Title: Small molecules identified in whole mouse by LC-MS/MS

A whole mouse, included in a broad food survey, was extracted with ethanol and analysed by reverse-phase liquid chromatography with tandem mass spectrometry in positive ion mode. Compounds were named by matching fragmentation spectra to libraries.

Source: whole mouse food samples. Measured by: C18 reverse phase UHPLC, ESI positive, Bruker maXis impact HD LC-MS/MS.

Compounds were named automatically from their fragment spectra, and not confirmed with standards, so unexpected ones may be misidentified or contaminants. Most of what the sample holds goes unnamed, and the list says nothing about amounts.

Carnosine; Kynurenine; Phenylalanine; Tryptophan; Tyrosine.

Carnosine is a dipeptide of β-alanine and histidine that is abundant in vertebrate skeletal muscle and brain. Kynurenine is the first stable product of the main tryptophan breakdown pathway.